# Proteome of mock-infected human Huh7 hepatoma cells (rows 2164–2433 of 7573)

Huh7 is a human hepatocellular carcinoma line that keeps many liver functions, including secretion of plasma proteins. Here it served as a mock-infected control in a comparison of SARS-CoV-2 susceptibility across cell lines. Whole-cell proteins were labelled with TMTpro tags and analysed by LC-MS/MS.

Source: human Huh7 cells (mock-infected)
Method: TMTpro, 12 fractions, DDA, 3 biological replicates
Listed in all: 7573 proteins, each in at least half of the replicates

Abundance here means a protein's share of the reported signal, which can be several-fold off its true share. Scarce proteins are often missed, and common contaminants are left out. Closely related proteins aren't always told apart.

| Rank | Gene | Accession | Name | Abundance (ppm) |
| --- | --- | --- | --- | --- |
| 2164 | RAP1A | P62834 | Ras-related protein Rap-1A | 74 |
| 2165 | ARFIP1 | P53367 | Arfaptin-1 | 74 |
| 2166 | ERAL1 | O75616 | GTPase Era, mitochondrial | 74 |
| 2167 | ZNF281 | Q9Y2X9 | Zinc finger protein 281 | 74 |
| 2168 | COPE | O14579 | Coatomer subunit epsilon | 74 |
| 2169 | ZMYM3 | Q14202 | Zinc finger MYM-type protein 3 | 73 |
| 2170 | PGLS | O95336 | 6-phosphogluconolactonase | 73 |
| 2171 | PPT1 | P50897 | Palmitoyl-protein thioesterase 1 | 73 |
| 2172 | RALB | P11234 | Ras-related protein Ral-B | 73 |
| 2173 | FECH | P22830 | Ferrochelatase, mitochondrial | 73 |
| 2174 | CHD1 | O14646 | Chromodomain-helicase-DNA-binding protein 1 | 73 |
| 2175 | SMNDC1 | O75940 | Survival of motor neuron-related-splicing factor 30 | 73 |
| 2176 | NT5DC2 | Q9H857 | 5'-nucleotidase domain-containing protein 2 | 73 |
| 2177 | AKAP8 | O43823 | A-kinase anchor protein 8 | 73 |
| 2178 | PHPT1 | Q9NRX4 | 14 kDa phosphohistidine phosphatase | 73 |
| 2179 | UAP1 | Q16222 | UDP-N-acetylhexosamine pyrophosphorylase | 73 |
| 2180 | PFKL | P17858 | ATP-dependent 6-phosphofructokinase, liver type | 72 |
| 2181 | TRIM24 | O15164 | Transcription intermediary factor 1-alpha | 72 |
| 2182 | TACO1 | Q9BSH4 | Translational activator of cytochrome c oxidase 1 | 72 |
| 2183 | PAH | P00439 | Phenylalanine-4-hydroxylase | 72 |
| 2184 | MTARC1 | Q5VT66 | Mitochondrial amidoxime-reducing component 1 | 72 |
| 2185 | CDC23 | Q9UJX2 | Cell division cycle protein 23 homolog | 72 |
| 2186 | TPM4 | P67936 | Tropomyosin alpha-4 chain | 72 |
| 2187 | SRSF11 | Q05519 | Serine/arginine-rich splicing factor 11 | 72 |
| 2188 | RSF1 | Q96T23 | Remodeling and spacing factor 1 | 72 |
| 2189 | EIF2AK2 | P19525 | Interferon-induced, double-stranded RNA-activated protein kinase | 72 |
| 2190 | AP2S1 | P53680 | AP-2 complex subunit sigma | 72 |
| 2191 | H1-2 | P16403 | Histone H1.2 | 72 |
| 2192 | ARF6 | P62330 | ADP-ribosylation factor 6 | 72 |
| 2193 | TRIR | Q9BQ61 | Telomerase RNA component interacting RNase | 72 |
| 2194 | DHRS7B | Q6IAN0 | Dehydrogenase/reductase SDR family member 7B | 72 |
| 2195 | ACY1 | Q03154 | Aminoacylase-1 | 72 |
| 2196 | MRPL32 | Q9BYC8 | Large ribosomal subunit protein bL32m | 72 |
| 2197 | PPWD1 | Q96BP3 | Peptidylprolyl isomerase domain and WD repeat-containing protein 1 | 72 |
| 2198 | AK1 | P00568 | Adenylate kinase isoenzyme 1 | 72 |
| 2199 | PEPD | P12955 | Xaa-Pro dipeptidase | 71 |
| 2200 | MGA | Q8IWI9 | MAX gene-associated protein | 71 |
| 2201 | NDUFAF1 | Q9Y375 | Complex I intermediate-associated protein 30, mitochondrial | 71 |
| 2202 | CPVL | Q9H3G5 | Probable serine carboxypeptidase CPVL | 71 |
| 2203 | BPHL | Q86WA6 | Serine hydrolase BPHL | 71 |
| 2204 | SPOUT1 | Q5T280 | 28S rRNA (uridine-N(3))-methyltransferase | 71 |
| 2205 | SNRPC | P09234 | U1 small nuclear ribonucleoprotein C | 71 |
| 2206 | NEDD8 | Q15843 | Ubiquitin-like protein NEDD8 | 71 |
| 2207 | DNAJB6 | O75190 | DnaJ homolog subfamily B member 6 | 71 |
| 2208 | FARP1 | Q9Y4F1 | FERM, ARHGEF and pleckstrin domain-containing protein 1 | 71 |
| 2209 | PDXDC1 | Q6P996 | Pyridoxal-dependent decarboxylase domain-containing protein 1 | 71 |
| 2210 | EEFSEC | P57772 | Selenocysteine-specific elongation factor | 71 |
| 2211 | XPNPEP1 | Q9NQW7 | Xaa-Pro aminopeptidase 1 | 71 |
| 2212 | POLR1F | Q3B726 | DNA-directed RNA polymerase I subunit RPA43 | 71 |
| 2213 | SH3GL1 | Q99961 | Endophilin-A2 | 71 |
| 2214 | HIBADH | P31937 | 3-hydroxyisobutyrate dehydrogenase, mitochondrial | 71 |
| 2215 | NAPG | Q99747 | Gamma-soluble NSF attachment protein | 71 |
| 2216 | NOB1 | Q9ULX3 | RNA-binding protein NOB1 | 71 |
| 2217 | DNAJB1 | P25685 | DnaJ homolog subfamily B member 1 | 71 |
| 2218 | RBM12B | Q8IXT5 | RNA-binding protein 12B | 70 |
| 2219 | URB2 | Q14146 | Unhealthy ribosome biogenesis protein 2 homolog | 70 |
| 2220 | CCDC12 | Q8WUD4 | Coiled-coil domain-containing protein 12 | 70 |
| 2221 | GPRC5C | Q9NQ84 | G-protein coupled receptor family C group 5 member C | 70 |
| 2222 | MSN | P26038 | Moesin | 70 |
| 2223 | POLR2H | P52434 | DNA-directed RNA polymerases I, II, and III subunit RPABC3 | 70 |
| 2224 | ATOX1 | O00244 | Copper transport protein ATOX1 | 70 |
| 2225 | GSTM3 | P21266 | Glutathione S-transferase Mu 3 | 70 |
| 2226 | POLR1G | O15446 | DNA-directed RNA polymerase I subunit RPA34 | 70 |
| 2227 | THOP1 | P52888 | Thimet oligopeptidase | 70 |
| 2228 | ECHDC1 | Q9NTX5 | Ethylmalonyl-CoA decarboxylase | 70 |
| 2229 | PSMD5 | Q16401 | 26S proteasome non-ATPase regulatory subunit 5 | 70 |
| 2230 | GOLGA3 | Q08378 | Golgin subfamily A member 3 | 70 |
| 2231 | BCAT1 | P54687 | Branched-chain-amino-acid aminotransferase, cytosolic | 70 |
| 2232 | TUBB6 | Q9BUF5 | Tubulin beta-6 chain | 70 |
| 2233 | NDUFA13 | Q9P0J0 | NADH dehydrogenase [ubiquinone] 1 alpha subcomplex subunit 13 | 70 |
| 2234 | PIK3R4 | Q99570 | Phosphoinositide 3-kinase regulatory subunit 4 | 70 |
| 2235 | AURKA | O14965 | Aurora kinase A | 70 |
| 2236 | CHMP4B | Q9H444 | Charged multivesicular body protein 4b | 70 |
| 2237 | EXOSC2 | Q13868 | Exosome complex component RRP4 | 70 |
| 2238 | RAB6A | P20340 | Ras-related protein Rab-6A | 70 |
| 2239 | PPFIA1 | Q13136 | Liprin-alpha-1 | 70 |
| 2240 | SCAF4 | O95104 | SR-related and CTD-associated factor 4 | 70 |
| 2241 | GALNT1 | Q10472 | Polypeptide N-acetylgalactosaminyltransferase 1 | 69 |
| 2242 | INTS1 | Q8N201 | Integrator complex subunit 1 | 69 |
| 2243 | TBC1D4 | O60343 | TBC1 domain family member 4 | 69 |
| 2244 | DMAP1 | Q9NPF5 | DNA methyltransferase 1-associated protein 1 | 69 |
| 2245 | MRPS2 | Q9Y399 | Small ribosomal subunit protein uS2m | 69 |
| 2246 | KIAA2013 | Q8IYS2 | Uncharacterized protein KIAA2013 | 69 |
| 2247 | ARHGAP1 | Q07960 | Rho GTPase-activating protein 1 | 69 |
| 2248 | PRKAG1 | P54619 | 5'-AMP-activated protein kinase subunit gamma-1 | 69 |
| 2249 | MRPS10 | P82664 | Small ribosomal subunit protein uS10m | 69 |
| 2250 | TASOR | Q9UK61 | Protein TASOR | 69 |
| 2251 | CYFIP1 | Q7L576 | Cytoplasmic FMR1-interacting protein 1 | 69 |
| 2252 | ERBIN | Q96RT1 | Erbin | 69 |
| 2253 | CDK5 | Q00535 | Cyclin-dependent kinase 5 | 69 |
| 2254 | ADAM10 | O14672 | Disintegrin and metalloproteinase domain-containing protein 10 | 69 |
| 2255 | PFN2 | P35080 | Profilin-2 | 69 |
| 2256 | ARPC5L | Q9BPX5 | Actin-related protein 2/3 complex subunit 5-like protein | 69 |
| 2257 | TNKS1BP1 | Q9C0C2 | 182 kDa tankyrase-1-binding protein | 69 |
| 2258 | CYRIB | Q9NUQ9 | CYFIP-related Rac1 interactor B | 69 |
| 2259 | MRM3 | Q9HC36 | rRNA methyltransferase 3, mitochondrial | 69 |
| 2260 | DDRGK1 | Q96HY6 | DDRGK domain-containing protein 1 | 69 |
| 2261 | BCL2L13 | Q9BXK5 | Bcl-2-like protein 13 | 69 |
| 2262 | CDH1 | P12830 | Cadherin-1 | 68 |
| 2263 | CLASP1 | Q7Z460 | CLIP-associating protein 1 | 68 |
| 2264 | NOSIP | Q9Y314 | Nitric oxide synthase-interacting protein | 68 |
| 2265 | SNX27 | Q96L92 | Sorting nexin-27 | 68 |
| 2266 | NUDT5 | Q9UKK9 | ADP-sugar pyrophosphatase | 68 |
| 2267 | MTX3 | Q5HYI7 | Metaxin-3 | 68 |
| 2268 | ABCC2 | Q92887 | ATP-binding cassette sub-family C member 2 | 68 |
| 2269 | MAP1A | P78559 | Microtubule-associated protein 1A | 68 |
| 2270 | CDH2 | P19022 | Cadherin-2 | 68 |
| 2271 | DYNC1I2 | Q13409 | Cytoplasmic dynein 1 intermediate chain 2 | 68 |
| 2272 | SLC16A1 | P53985 | Monocarboxylate transporter 1 | 68 |
| 2273 | LRBA | P50851 | Lipopolysaccharide-responsive and beige-like anchor protein | 68 |
| 2274 | DDX51 | Q8N8A6 | ATP-dependent RNA helicase DDX51 | 68 |
| 2275 | ENPP1 | P22413 | Ectonucleotide pyrophosphatase/phosphodiesterase family member 1 | 68 |
| 2276 | CTBP1 | Q13363 | C-terminal-binding protein 1 | 68 |
| 2277 | ZNF787 | Q6DD87 | Zinc finger protein 787 | 68 |
| 2278 | TMEM70 | Q9BUB7 | Transmembrane protein 70, mitochondrial | 68 |
| 2279 | MGME1 | Q9BQP7 | Mitochondrial genome maintenance exonuclease 1 | 68 |
| 2280 | WAPL | Q7Z5K2 | Wings apart-like protein homolog | 68 |
| 2281 | MAN2B1 | O00754 | Lysosomal alpha-mannosidase | 68 |
| 2282 | PDPR | Q8NCN5 | Pyruvate dehydrogenase phosphatase regulatory subunit, mitochondrial | 68 |
| 2283 | TOX4 | O94842 | TOX high mobility group box family member 4 | 68 |
| 2284 | SLC7A5 | Q01650 | Large neutral amino acids transporter small subunit 1 | 68 |
| 2285 | NECTIN2 | Q92692 | Nectin-2 | 67 |
| 2286 | POLR3A | O14802 | DNA-directed RNA polymerase III subunit RPC1 | 67 |
| 2287 | MPC2 | O95563 | Mitochondrial pyruvate carrier 2 | 67 |
| 2288 | NELFE | P18615 | Negative elongation factor E | 67 |
| 2289 | THOC6 | Q86W42 | THO complex subunit 6 | 67 |
| 2290 | NDUFA8 | P51970 | NADH dehydrogenase [ubiquinone] 1 alpha subcomplex subunit 8 | 67 |
| 2291 | SGTA | O43765 | Small glutamine-rich tetratricopeptide repeat-containing protein alpha | 67 |
| 2292 | AKAP9 | Q99996 | A-kinase anchor protein 9 | 67 |
| 2293 | SYPL1 | Q16563 | Synaptophysin-like protein 1 | 67 |
| 2294 | MRPS33 | Q9Y291 | Small ribosomal subunit protein mS33 | 67 |
| 2295 | PUS1 | Q9Y606 | Pseudouridylate synthase 1 homolog | 67 |
| 2296 | PVR | P15151 | Poliovirus receptor | 67 |
| 2297 | SDF2 | Q99470 | Stromal cell-derived factor 2 | 67 |
| 2298 | SMARCB1 | Q12824 | SWI/SNF-related matrix-associated actin-dependent regulator of chromatin subfamily B member 1 | 67 |
| 2299 | HNF4A | P41235 | Hepatocyte nuclear factor 4-alpha | 67 |
| 2300 | GLA | P06280 | Alpha-galactosidase A | 66 |
| 2301 | PRRC2B | Q5JSZ5 | Protein PRRC2B | 66 |
| 2302 | KIF2A | O00139 | Kinesin-like protein KIF2A | 66 |
| 2303 | NUSAP1 | Q9BXS6 | Nucleolar and spindle-associated protein 1 | 66 |
| 2304 | TTYH3 | Q9C0H2 | Protein tweety homolog 3 | 66 |
| 2305 | SDHC | Q99643 | Succinate dehydrogenase cytochrome b560 subunit, mitochondrial | 66 |
| 2306 | GHITM | Q9H3K2 | Growth hormone-inducible transmembrane protein | 66 |
| 2307 | PCID2 | Q5JVF3 | PCI domain-containing protein 2 | 66 |
| 2308 | ADK | P55263 | Adenosine kinase | 66 |
| 2309 | MTHFR | P42898 | Methylenetetrahydrofolate reductase (NADPH) | 66 |
| 2310 | STX7 | O15400 | Syntaxin-7 | 66 |
| 2311 | KIF20A | O95235 | Kinesin-like protein KIF20A | 66 |
| 2312 | TBCE | Q15813 | Tubulin-specific chaperone E | 66 |
| 2313 | DCAF1 | Q9Y4B6 | DDB1- and CUL4-associated factor 1 | 66 |
| 2314 | RP2 | O75695 | Protein XRP2 | 66 |
| 2315 | PDCL3 | Q9H2J4 | Phosducin-like protein 3 | 66 |
| 2316 | ABCB1 | P08183 | ATP-dependent translocase ABCB1 | 66 |
| 2317 | TXNDC17 | Q9BRA2 | Thioredoxin domain-containing protein 17 | 66 |
| 2318 | PHYH | O14832 | Phytanoyl-CoA dioxygenase, peroxisomal | 65 |
| 2319 | NDUFB9 | Q9Y6M9 | NADH dehydrogenase [ubiquinone] 1 beta subcomplex subunit 9 | 65 |
| 2320 | MRRF | Q96E11 | Ribosome-recycling factor, mitochondrial | 65 |
| 2321 | UBE2T | Q9NPD8 | Ubiquitin-conjugating enzyme E2 T | 65 |
| 2322 | LIN7C | Q9NUP9 | Protein lin-7 homolog C | 65 |
| 2323 | CLRN3 | Q8NCR9 | Clarin-3 | 65 |
| 2324 | PPP2R1B | P30154 | Serine/threonine-protein phosphatase 2A 65 kDa regulatory subunit A beta isoform | 65 |
| 2325 | REEP6 | Q96HR9 | Receptor expression-enhancing protein 6 | 65 |
| 2326 | LAMTOR2 | Q9Y2Q5 | Ragulator complex protein LAMTOR2 | 65 |
| 2327 | KIF22 | Q14807 | Kinesin-like protein KIF22 | 65 |
| 2328 | ARMCX3 | Q9UH62 | Armadillo repeat-containing X-linked protein 3 | 65 |
| 2329 | FANCD2 | Q9BXW9 | Fanconi anemia group D2 protein | 65 |
| 2330 | SLC2A1 | P11166 | Solute carrier family 2, facilitated glucose transporter member 1 | 65 |
| 2331 | BRD2 | P25440 | Bromodomain-containing protein 2 | 65 |
| 2332 | STAG1 | Q8WVM7 | Cohesin subunit SA-1 | 65 |
| 2333 | NTPCR | Q9BSD7 | Cancer-related nucleoside-triphosphatase | 65 |
| 2334 | ORC2 | Q13416 | Origin recognition complex subunit 2 | 65 |
| 2335 | MDK | P21741 | Midkine | 65 |
| 2336 | SCO1 | O75880 | Protein SCO1 homolog, mitochondrial | 65 |
| 2337 | HSPA13 | P48723 | Heat shock 70 kDa protein 13 | 65 |
| 2338 | UBE2D2 | P62837 | Ubiquitin-conjugating enzyme E2 D2 | 64 |
| 2339 | C11orf98 | E9PRG8 | Uncharacterized protein C11orf98 | 64 |
| 2340 | UFD1 | Q92890 | Ubiquitin recognition factor in ER-associated degradation protein 1 | 64 |
| 2341 | SPECC1L | Q69YQ0 | Cytospin-A | 64 |
| 2342 | RAB43 | Q86YS6 | Ras-related protein Rab-43 | 64 |
| 2343 | CRAT | P43155 | Carnitine O-acetyltransferase | 64 |
| 2344 | NIPSNAP2 | O75323 | Protein NipSnap homolog 2 | 64 |
| 2345 | SLC39A7 | Q92504 | Zinc transporter SLC39A7 | 64 |
| 2346 | BLM | P54132 | RecQ-like DNA helicase BLM | 64 |
| 2347 | MCU | Q8NE86 | Calcium uniporter protein, mitochondrial | 64 |
| 2348 | KPNA6 | O60684 | Importin subunit alpha-7 | 64 |
| 2349 | TSNAX | Q99598 | Translin-associated protein X | 64 |
| 2350 | PTBP3 | O95758 | Polypyrimidine tract-binding protein 3 | 64 |
| 2351 | H1-4 | P10412 | Histone H1.4 | 64 |
| 2352 | COASY | Q13057 | Bifunctional coenzyme A synthase | 64 |
| 2353 | B4GALT4 | O60513 | Beta-1,4-galactosyltransferase 4 | 64 |
| 2354 | MAP1LC3B | Q9GZQ8 | Microtubule-associated protein 1 light chain 3 beta | 64 |
| 2355 | ENSA | O43768 | Alpha-endosulfine | 64 |
| 2356 | TOMM7 | Q9P0U1 | Mitochondrial import receptor subunit TOM7 homolog | 64 |
| 2357 | OS9 | Q13438 | Protein OS-9 | 64 |
| 2358 | COQ8A | Q8NI60 | Atypical kinase COQ8A, mitochondrial | 64 |
| 2359 | DNAAF5 | Q86Y56 | Dynein axonemal assembly factor 5 | 63 |
| 2360 | GTF2F2 | P13984 | General transcription factor IIF subunit 2 | 63 |
| 2361 | LRRFIP1 | Q32MZ4 | Leucine-rich repeat flightless-interacting protein 1 | 63 |
| 2362 | ATP6V1H | Q9UI12 | V-type proton ATPase subunit H | 63 |
| 2363 | RAB5A | P20339 | Ras-related protein Rab-5A | 63 |
| 2364 | TXNRD2 | Q9NNW7 | Thioredoxin reductase 2, mitochondrial | 63 |
| 2365 | EED | O75530 | Polycomb protein EED | 63 |
| 2366 | KLC1 | Q07866 | Kinesin light chain 1 | 63 |
| 2367 | SPRYD4 | Q8WW59 | SPRY domain-containing protein 4 | 63 |
| 2368 | TSG101 | Q99816 | Tumor susceptibility gene 101 protein | 63 |
| 2369 | NLE1 | Q9NVX2 | Notchless protein homolog 1 | 63 |
| 2370 | SLC38A2 | Q96QD8 | Sodium-coupled neutral amino acid symporter 2 | 63 |
| 2371 | PREPL | Q4J6C6 | Prolyl endopeptidase-like | 63 |
| 2372 | CFAP97 | Q9P2B7 | Cilia- and flagella-associated protein 97 | 63 |
| 2373 | DDX39A | O00148 | ATP-dependent RNA helicase DDX39A | 63 |
| 2374 | FAH | P16930 | Fumarylacetoacetase | 63 |
| 2375 | MSI1 | O43347 | RNA-binding protein Musashi homolog 1 | 63 |
| 2376 | EXOSC5 | Q9NQT4 | Exosome complex component RRP46 | 62 |
| 2377 | GNL1 | P36915 | Guanine nucleotide-binding protein-like 1 | 62 |
| 2378 | TIMMDC1 | Q9NPL8 | Complex I assembly factor TIMMDC1, mitochondrial | 62 |
| 2379 | PRIM1 | P49642 | DNA primase small subunit | 62 |
| 2380 | NUTF2 | P61970 | Nuclear transport factor 2 | 62 |
| 2381 | NAA10 | P41227 | N-alpha-acetyltransferase 10 | 62 |
| 2382 | COA6 | Q5JTJ3 | Cytochrome c oxidase assembly factor 6 homolog | 62 |
| 2383 | CD276 | Q5ZPR3 | CD276 antigen | 62 |
| 2384 | PRPSAP1 | Q14558 | Phosphoribosyl pyrophosphate synthase-associated protein 1 | 62 |
| 2385 | HSPBP1 | Q9NZL4 | Hsp70-binding protein 1 | 62 |
| 2386 | LYPLA2 | O95372 | Acyl-protein thioesterase 2 | 62 |
| 2387 | CCNB1 | P14635 | G2/mitotic-specific cyclin-B1 | 62 |
| 2388 | SDAD1 | Q9NVU7 | Protein SDA1 homolog | 62 |
| 2389 | MRPL47 | Q9HD33 | Large ribosomal subunit protein uL29m | 62 |
| 2390 | HNRNPCL1 | O60812 | Heterogeneous nuclear ribonucleoprotein C-like 1 | 62 |
| 2391 | FAF1 | Q9UNN5 | FAS-associated factor 1 | 62 |
| 2392 | GMFB | P60983 | Glia maturation factor beta | 62 |
| 2393 | MED1 | Q15648 | Mediator of RNA polymerase II transcription subunit 1 | 62 |
| 2394 | PPT2 | Q9UMR5 | Lysosomal thioesterase PPT2 | 62 |
| 2395 | NEMF | O60524 | Ribosome quality control complex subunit NEMF | 62 |
| 2396 | MRPL22 | Q9NWU5 | Large ribosomal subunit protein uL22m | 62 |
| 2397 | ARMC6 | Q6NXE6 | Armadillo repeat-containing protein 6 | 61 |
| 2398 | AKAP13 | Q12802 | A-kinase anchor protein 13 | 61 |
| 2399 | SSR3 | Q9UNL2 | Translocon-associated protein subunit gamma | 61 |
| 2400 | COPS7A | Q9UBW8 | COP9 signalosome complex subunit 7a | 61 |
| 2401 | BAIAP2L1 | Q9UHR4 | BAR/IMD domain-containing adapter protein 2-like 1 | 61 |
| 2402 | FTO | Q9C0B1 | Alpha-ketoglutarate-dependent dioxygenase FTO | 61 |
| 2403 | PAPSS1 | O43252 | Bifunctional 3'-phosphoadenosine 5'-phosphosulfate synthase 1 | 61 |
| 2404 | CDKN2AIP | Q9NXV6 | CDKN2A-interacting protein | 61 |
| 2405 | PSMD10 | O75832 | 26S proteasome non-ATPase regulatory subunit 10 | 61 |
| 2406 | BRD4 | O60885 | Bromodomain-containing protein 4 | 61 |
| 2407 | HPRT1 | P00492 | Hypoxanthine-guanine phosphoribosyltransferase | 61 |
| 2408 | WDR48 | Q8TAF3 | WD repeat-containing protein 48 | 61 |
| 2409 | LAMTOR3 | Q9UHA4 | Ragulator complex protein LAMTOR3 | 61 |
| 2410 | INTS3 | Q68E01 | Integrator complex subunit 3 | 61 |
| 2411 | PACSIN3 | Q9UKS6 | Protein kinase C and casein kinase substrate in neurons protein 3 | 61 |
| 2412 | ADPGK | Q9BRR6 | ADP-dependent glucokinase | 61 |
| 2413 | TOM1 | O60784 | Target of Myb1 membrane trafficking protein | 61 |
| 2414 | DECR2 | Q9NUI1 | Peroxisomal 2,4-dienoyl-CoA reductase [(3E)-enoyl-CoA-producing] | 61 |
| 2415 | GATB | O75879 | Glutamyl-tRNA(Gln) amidotransferase subunit B, mitochondrial | 61 |
| 2416 | ADI1 | Q9BV57 | Acireductone dioxygenase | 61 |
| 2417 | RBBP5 | Q15291 | Retinoblastoma-binding protein 5 | 61 |
| 2418 | CBFB | Q13951 | Core-binding factor subunit beta | 61 |
| 2419 | PLAA | Q9Y263 | Phospholipase A-2-activating protein | 61 |
| 2420 | DERA | Q9Y315 | Deoxyribose-phosphate aldolase | 61 |
| 2421 | SELENBP1 | Q13228 | Methanethiol oxidase | 61 |
| 2422 | TRMT1L | Q7Z2T5 | tRNA (guanine(27)-N(2))-dimethyltransferase | 60 |
| 2423 | ATPAF1 | Q5TC12 | ATP synthase mitochondrial F1 complex assembly factor 1 | 60 |
| 2424 | PARL | Q9H300 | Presenilin-associated rhomboid-like protein, mitochondrial | 60 |
| 2425 | RHOG | P84095 | Rho-related GTP-binding protein RhoG | 60 |
| 2426 | TRABD | Q9H4I3 | TraB domain-containing protein | 60 |
| 2427 | FXN | Q16595 | Frataxin, mitochondrial | 60 |
| 2428 | KIFBP | Q96EK5 | KIF-binding protein | 60 |
| 2429 | DHX36 | Q9H2U1 | ATP-dependent DNA/RNA helicase DHX36 | 60 |
| 2430 | MRPL21 | Q7Z2W9 | Large ribosomal subunit protein bL21m | 60 |
| 2431 | NOP53 | Q9NZM5 | Ribosome biogenesis protein NOP53 | 60 |
| 2432 | TFB1M | Q8WVM0 | Dimethyladenosine transferase 1, mitochondrial | 60 |
| 2433 | TEX264 | Q9Y6I9 | Testis-expressed protein 264 | 60 |